# Aggregatibacter aphrophilus glgC, Glucose-1-phosphate adenylyltransferase [A0A336N9I7]

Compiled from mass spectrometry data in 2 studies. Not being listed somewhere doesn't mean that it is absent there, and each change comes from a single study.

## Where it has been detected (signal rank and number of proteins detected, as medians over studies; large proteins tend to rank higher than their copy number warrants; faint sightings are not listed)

• cultured cells; #48 of 1600 (1 study)

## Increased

• immortalized human gingival keratinocyte HGEK-16 cells | HK83 Δhcp vs wild-type HK83, both with A. actinomycetemcomitans JP2 | 12-fold (n=6)
• immortalized human gingival keratinocyte HGEK-16 cells | HK83 Δtle5 Δglh vs wild-type HK83, both with A. actinomycetemcomitans JP2 | 16-fold (n=6)